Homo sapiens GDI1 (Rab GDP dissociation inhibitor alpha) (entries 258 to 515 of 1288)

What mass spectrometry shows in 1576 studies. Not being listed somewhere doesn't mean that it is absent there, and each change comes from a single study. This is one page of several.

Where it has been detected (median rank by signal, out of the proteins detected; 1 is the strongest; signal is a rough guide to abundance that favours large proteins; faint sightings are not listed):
• AC16 cells: #780 of 6500 (2 studies, 560 to 990)
• lung endothelial cells: #900 of 8500 (1 study)
• blood outgrowth endothelial cells: #890 of 8300 (1 study)
• left atrial appendage: #450 of 2200 (1 study)
• tumor interstitial fluid: #360 of 1400 (2 studies, 230 to 500)
• pancreatic tumor: #700 of 5100 (4 studies, 620 to 800)
• regulatory T cells: #540 of 3100 (1 study)
• cultured cancer cells: #890 of 8300 (1 study)
• MD55A3 cells: #860 of 7700 (1 study)
• SK-MEL-2 cells: #800 of 6600 (1 study)
• SK-N-BE(2) cells: #800 of 6600 (2 studies, 620 to 970)
• thoracic aorta: #820 of 6800 (1 study)
• glomerulus: #420 of 1800 (5 studies, 300 to 610)
• peripheral blood mononuclear cells: #770 of 5900 (5 studies, 280 to 1300)
• MCF7 cells: #650 of 4200 (36 studies, middle half 460 to 1200)
• HAP1 cells: #840 of 7000 (12 studies, middle half 600 to 1200)
• C-28/I2 cells: #620 of 3800 (1 study)
• macrophages: #600 of 3600 (2 studies, 500 to 710)
• intestinal organoid monolayers (Homo sapiens with microbial community): #800 of 6300 (1 study)
• BEAS-2B cells: #720 of 5100 (2 studies, 650 to 800)
• AC16 cells (Homo sapiens with Severe acute respiratory syndrome coronavirus 2): #670 of 4400 (1 study)
• chronic lymphocytic leukemia cells: #630 of 3800 (3 studies, 400 to 870)
• luminal progenitor cells: #780 of 5800 (1 study)
• A375 cells: #770 of 5800 (15 studies, middle half 510 to 950)
• naive B cells: #590 of 3300 (2 studies, 490 to 690)
• bone marrow stromal cells: #550 of 2800 (2 studies, 390 to 700)
• OECM-1 cells: #840 of 6700 (1 study)
• mammary xenograft tumor (Homo sapiens with Mus musculus): #930 of 8100 (1 study)
• upper respiratory tract swabs (Homo sapiens with Severe acute respiratory syndrome coronavirus 2): #360 of 1200 (1 study)
• bronchoalveolar lavage fluid: #440 of 1800 (5 studies, 290 to 3100)
• iPSC-derived retinal pigment epithelium: #900 of 7600 (1 study)
• CD8+ T cell clones: #550 of 2800 (1 study)
• DKFZ-BT66 cells: #780 of 5700 (1 study)
• B cells: #560 of 2900 (3 studies, 340 to 580)
• cardiac fibroblasts: #590 of 3200 (2 studies, 520 to 660)
• breast: #540 of 2600 (5 studies, 380 to 1100)
• C-33 A cells: #390 of 1400 (1 study)
• Patu-T cells: #550 of 2800 (1 study)
• BT40 cells: #720 of 4600 (1 study)
• kidney tubular epithelial cells: #1000 of 9200 (1 study)
• meibomian gland carcinoma cells: #650 of 3800 (1 study)
• neuroblastoma cells: #420 of 1600 (3 studies, 270 to 480)
• conventional CD4+ T cells: #580 of 3000 (1 study)
• peripheral nerve: #230 of 450 (1 study)
• mesenchymal stem cells: #850 of 6300 (3 studies, 490 to 2200)
• SK-N-SH cells (Homo sapiens with West Nile virus): #610 of 3200 (1 study)
• VCaP cells: #910 of 7100 (1 study)
• Calu-3 cells (Homo sapiens with Severe acute respiratory syndrome coronavirus 2): #940 of 7400 (4 studies, 800 to 1800)
• umbilical artery: #240 of 500 (1 study)
• ovarian tumor: #940 of 7300 (3 studies, 880 to 1000)
• endothelial colony forming cells: #1000 of 8300 (1 study)
• organotypic epidermis: #900 of 6700 (1 study)
• LP-1 cells: #990 of 8100 (1 study)
• glomeruli: #440 of 1600 (3 studies, 260 to 1100)
• LNCaP cells: #780 of 5000 (8 studies, middle half 540 to 1100)
• CaOV3 cells: #780 of 5000 (1 study)
• intervertebral disc: #410 of 1400 (1 study)
• myoblasts (Homo sapiens with Zika virus): #630 of 3300 (1 study)
• RC-K8 cells: #980 of 7800 (1 study)
• kidney endothelial cells: #1000 of 8500 (1 study)
• SK-N-SH cells (Homo sapiens with Japanese encephalitis virus): #630 of 3200 (1 study)
• fibroblasts: #840 of 5700 (6 studies, 270 to 2700)
• U2OS cells: #800 of 5200 (18 studies, middle half 680 to 1100)
• pancreatic duct-like organoids: #800 of 5200 (2 studies, 720 to 880)
• ventricular zone: #570 of 2600 (1 study)
• sweat: #340 of 920 (2 studies, 330 to 350)
• prostate tumor xenograft: #430 of 1500 (1 study)
• meningioma: #370 of 1100 (3 studies, 140 to 890)
• UPMM3 cells: #640 of 3200 (1 study)
• NCI-H2030 cells: #850 of 5600 (2 studies)
• blood: #530 of 2200 (2 studies, 440 to 620)
• myotubes: #670 of 3500 (2 studies, 300 to 1000)
• MDA-MB-468 cells: #860 of 5600 (5 studies, 700 to 1100)
• neutrophils: #630 of 3100 (4 studies, 440 to 950)
• HEK293 cells: #850 of 5400 (51 studies, middle half 600 to 1300)
• cytotrophoblast progenitor cells: #620 of 2900 (1 study)
• SeAx cells: #680 of 3500 (1 study)
• brain endothelial cells: #1100 of 8500 (1 study)
• CD3+ T cells: #640 of 3100 (1 study)
• HEK293T cells: #800 of 4700 (48 studies, middle half 580 to 1100)
• A375R cells: #870 of 5600 (1 study)
• Flp-In T-REx 293 cells: #1100 of 8300 (1 study)
• HLE-B3 cells: #790 of 4600 (1 study)
• vitreous humor: #270 of 540 (1 study)
• saliva: #340 of 820 (5 studies, 200 to 620)
• NALM-6 cells: #1100 of 8100 (1 study)
• lymphoma cell lines: #1100 of 9100 (1 study)
• pancreatic tumor stroma: #520 of 1900 (1 study)
• skin-derived mast cells: #750 of 4100 (1 study)
• SK-N-SH cells: #680 of 3300 (1 study)
• skin fibroblasts: #740 of 3900 (10 studies, middle half 680 to 990)
• DKFZ-BT40 cells: #890 of 5600 (1 study)
• right atrial appendage: #750 of 3900 (1 study)
• CHP-212 cells: #520 of 1900 (1 study)
• sperm: #610 of 2600 (9 studies, middle half 490 to 700)
• gingival crevicular fluid: #360 of 880 (1 study)
• PSN1 cells: #1100 of 8900 (1 study)
• lung: #680 of 3200 (8 studies, middle half 560 to 760)
• T cells: #730 of 3700 (7 studies, 530 to 1400)
• HPAF-II cells: #620 of 2700 (3 studies, 520 to 750)
• prostate tumor orthograft (Homo sapiens with Mus musculus): #650 of 3000 (1 study)
• LS1034 cells: #1100 of 7900 (1 study)
• OKF6/TERT1 cells: #770 of 4100 (1 study)
• iPSC-derived endothelial cells: #990 of 6700 (1 study)
• red blood cells: #350 of 840 (3 studies, 58 to 390)
• U-87 MG cells: #870 of 5200 (4 studies, 770 to 1400)
• dermal microvascular endothelial cells: #990 of 6700 (2 studies, 690 to 1300)
• colorectal adenoma: #880 of 5200 (2 studies, 320 to 1400)
• BLM cells: #1100 of 7700 (1 study)
• induced regulatory T cells: #720 of 3500 (1 study)
• CD8+ T cells: #620 of 2600 (3 studies, 620 to 770)
• neural retina: #350 of 810 (1 study)
• oral squamous cell carcinoma tissue: #500 of 1700 (1 study)
• kidney cortex: #690 of 3100 (3 studies, 500 to 1500)
• tear fluid: #640 of 2700 (6 studies, 190 to 870)
• stratum corneum: #730 of 3500 (1 study)
• Hs 766T cells: #600 of 2400 (2 studies, 520 to 690)
• cardiac organoids: #900 of 5200 (2 studies, 800 to 990)
• dermis: #620 of 2500 (2 studies, 360 to 880)
• bile: #560 of 2000 (2 studies, 340 to 780)
• A549 cells (Homo sapiens with Influenza A virus): #1000 of 7100 (4 studies, 840 to 3900)
• SiHa cells (Homo sapiens with Human papillomavirus type 16): #790 of 3900 (1 study)
• 22Rv1 cells: #900 of 5100 (8 studies, middle half 730 to 960)
• SK-MEL-239 cells: #860 of 4700 (1 study)
• SGBS preadipocytes: #640 of 2600 (1 study)
• T24 cells: #840 of 4400 (4 studies, 690 to 1400)
• OVSAHO cells: #890 of 5000 (1 study)
• granulosa cells: #800 of 4000 (4 studies, 570 to 880)
• MFM223 and MDA-MB-231 cells: #1100 of 6900 (1 study)
• Tig120 fibroblasts: #750 of 3500 (1 study)
• WM239A cells: #1100 of 7200 (1 study)
• CD4+ T cells: #920 of 5200 (4 studies, 480 to 4400)
• CD8+ CAR-T cells: #1000 of 6400 (1 study)
• CHME3 cells: #790 of 3800 (1 study)
• SCaBER cells: #940 of 5400 (1 study)
• H460 cells: #1000 of 6500 (1 study)
• interventricular septum: #950 of 5400 (1 study)
• bile duct: #880 of 4600 (1 study)
• SK-MEL-147 cells: #1200 of 8000 (1 study)
• Jurkat cells: #920 of 5000 (18 studies, middle half 660 to 1200)
• HCCLM3 cells: #990 of 5800 (1 study)
• WPMY-1 cells: #720 of 3100 (1 study)
• MDA-MB-436 cells: #530 of 1600 (1 study)
• thymus: #730 of 3100 (1 study)
• HUVEC: #1000 of 6000 (7 studies, 840 to 1200)
• urothelial tumor cells: #800 of 3700 (1 study)
• occipital artery: #850 of 4200 (1 study)
• bone marrow mesenchymal progenitor cells: #780 of 3500 (1 study)
• HPAC cells: #650 of 2400 (3 studies, 580 to 910)
• intestinal epithelial cell monolayers: #980 of 5500 (1 study)
• uterine fluid: #650 of 2400 (1 study)
• fibroblastic foci: #600 of 2000 (2 studies, 520 to 670)
• CD4+ CAR-T cells: #950 of 5100 (1 study)
• HK-2 cells: #910 of 4600 (2 studies, 320 to 1500)
• N/TERT keratinocytes: #920 of 4700 (1 study)
• KM12SM cells: #1100 of 6700 (1 study)
• SUM159PT cells: #1000 of 5600 (5 studies, 680 to 1700)
• tear fluid and conjunctival cells: #450 of 1100 (1 study)
• amnion: #620 of 2100 (1 study)
• H441 cells: #1200 of 7700 (2 studies, 940 to 1500)
• adipocytes: #840 of 3700 (2 studies, 820 to 860)
• OCI-Ly1 cells: #1200 of 7900 (1 study)
• podocytes: #710 of 2700 (2 studies, 670 to 760)
• LUHMES cells: #950 of 4700 (2 studies, 760 to 1100)
• NBL-S cells: #860 of 3900 (1 study)
• thyroid gland: #870 of 4000 (3 studies, 210 to 970)
• inner annulus fibrosus: #430 of 970 (1 study)
• HCT116 cells: #990 of 5100 (32 studies, middle half 780 to 1200)
• NCI-H838 cells: #780 of 3100 (1 study)
• HFF-1 cells (Homo sapiens with Human betaherpesvirus 5): #990 of 5100 (1 study)
• EA.hy926 cells: #1200 of 7900 (2 studies, 1200 to 1300)
• RPE1 cells: #770 of 3000 (5 studies, 640 to 1000)
• T-REx-293 cells: #1200 of 7100 (2 studies, 900 to 1400)
• colon mucosa: #860 of 3700 (4 studies, 630 to 1100)
• Ewing sarcoma xenograft tumors (Homo sapiens with Mus musculus): #1000 of 5600 (1 study)
• outer annulus fibrosus: #540 of 1500 (1 study)
• Huh1 cells: #1100 of 5900 (2 studies, 550 to 1600)
• iPSC-derived microglia: #970 of 4800 (4 studies, 760 to 1100)
• carotid atherosclerotic plaque: #770 of 3000 (2 studies, 400 to 1100)
• pleura: #1000 of 5500 (1 study)
• epidermis of skin equivalent: #850 of 3700 (1 study)
• KGN cells: #900 of 4100 (3 studies, 650 to 940)
• monocyte-derived macrophages: #880 of 3900 (10 studies, middle half 800 to 1000)
• BT-474 cells: #1100 of 5800 (4 studies, 96 to 1600)
• dermal fibroblasts: #1000 of 5300 (10 studies, middle half 520 to 1200)
• colorectal tumor: #900 of 4000 (5 studies, 220 to 1500)
• lymph node: #640 of 2000 (1 study)
• pancreatic ductal adenocarcinoma xenograft (Homo sapiens with Mus musculus): #750 of 2800 (1 study)
• A549 cells: #1100 of 6300 (28 studies, middle half 920 to 1200)
• A1847 cells: #940 of 4400 (1 study)
• skin: #840 of 3400 (10 studies, middle half 740 to 1100)
• SK-N-SH cells (Homo sapiens with Severe acute respiratory syndrome coronavirus 2): #970 of 4600 (1 study)
• T2 cells: #980 of 4700 (1 study)
• MDA-MB-231-LM2 cells: #1100 of 5600 (1 study)
• kidney: #720 of 2500 (9 studies, middle half 460 to 1100)
• fibroblasts (Homo sapiens with Human betaherpesvirus 5): #1200 of 6900 (1 study)
• LN-229 cells: #780 of 2900 (1 study)
• hCMEC/D3 cells: #1100 of 5500 (2 studies, 920 to 1200)
• IMR-90 cells: #1300 of 7500 (1 study)
• temporal artery: #940 of 4200 (1 study)
• mural thrombus: #600 of 1700 (1 study)
• 451Lu cells: #920 of 4000 (1 study)
• HEK293T cells (Homo sapiens with Human immunodeficiency virus 2): #420 of 810 (1 study)
• umbilical vein endothelial cells: #940 of 4100 (6 studies, 360 to 1400)
• NCI-H1975 cells: #1100 of 5500 (2 studies, 740 to 1400)
• endothelial cells: #750 of 2700 (2 studies, 480 to 1000)
• leukocytes: #430 of 880 (1 study)
• MelJuSo cells: #1000 of 5000 (2 studies, 870 to 1200)
• RPTEC/TERT1 cells: #850 of 3300 (2 studies, 790 to 910)
• keratinocytes: #940 of 4100 (6 studies, 800 to 1600)
• RKO cells: #1100 of 5200 (9 studies, middle half 870 to 1200)
• 2102Ep cells: #830 of 3200 (1 study)
• colon: #970 of 4300 (9 studies, middle half 930 to 1400)
• hTERT RPE-1 cells: #1200 of 7100 (3 studies, 550 to 1500)
• iPSC-derived cardiomyocytes: #1000 of 4600 (8 studies, middle half 720 to 1300)
• NCH82 cells: #750 of 2600 (1 study)
• HCC38 cells: #460 of 960 (1 study)
• GSC456 glioblastoma stem cells: #1200 of 7000 (1 study)
• T47D cells: #970 of 4300 (8 studies, middle half 520 to 1200)
• microglia: #1300 of 7200 (1 study)
• colon cancer cells: #1200 of 6100 (1 study)
• iPSC-derived podocytes: #870 of 3400 (1 study)
• synovial membrane: #1200 of 7000 (1 study)
• spleen: #850 of 3200 (1 study)
• 786-O cells: #700 of 2200 (1 study)
• OE33 cells: #1000 of 4600 (2 studies, 850 to 1200)
• A-498 cells: #1100 of 5300 (2 studies)
• A549 cells (Homo sapiens with Influenza B virus): #1100 of 5300 (1 study)
• 92-1 cells: #820 of 2900 (1 study)
• cerebrospinal fluid: #470 of 960 (14 studies, middle half 390 to 560)
• follicular fluid: #470 of 980 (1 study)
• ERα-CALUX cells: #1000 of 4700 (1 study)
• heart: #900 of 3500 (4 studies, 440 to 1300)
• skin organoid epidermis: #1300 of 7100 (1 study)
• OVCAR-3 cells: #1300 of 7300 (3 studies, 1100 to 4700)
• HMEC-1 cells: #880 of 3300 (1 study)
• Huh-7 Lunet cells: #790 of 2700 (1 study)
• circulating osteoprogenitor cells: #820 of 2900 (1 study)
• iPSC-derived neural stem cells (Homo sapiens with Dengue virus): #590 of 1500 (1 study)
• MDA-MB-231 cells: #990 of 4200 (39 studies, middle half 610 to 1400)
• placenta: #610 of 1600 (3 studies, 570 to 680)
• tumor: #1200 of 6200 (1 study)
• intermediate monocytes: #980 of 4100 (1 study)
• AGS cells: #1100 of 5300 (3 studies, 1100 to 1300)
• NP/inner annulus fibrosus: #490 of 990 (1 study)
• low-grade serous ovarian cancer cells: #900 of 3400 (1 study)
• SCC13 cells: #1000 of 4400 (1 study)
• SiHa cells: #590 of 1400 (1 study)
• epithelium overlying fibroblastic foci: #780 of 2500 (1 study)
• alveoli: #580 of 1400 (1 study)
• A2780 cells: #1200 of 6100 (4 studies, 790 to 1600)
• hTERT-BJ-5ta fibroblasts: #750 of 2300 (1 study)
• HaCaT cells (Homo sapiens with Human alphaherpesvirus 1): #1200 of 5800 (1 study)
• SK-OV-3 cells: #1000 of 4400 (4 studies, 650 to 1600)
• coronary artery endothelial cells: #910 of 3400 (2 studies, 660 to 1200)
• hepatic stellate cells: #1200 of 6400 (1 study)
• HPNE cells: #1100 of 4900 (1 study)
• NCI-H1650 cells: #900 of 3300 (1 study)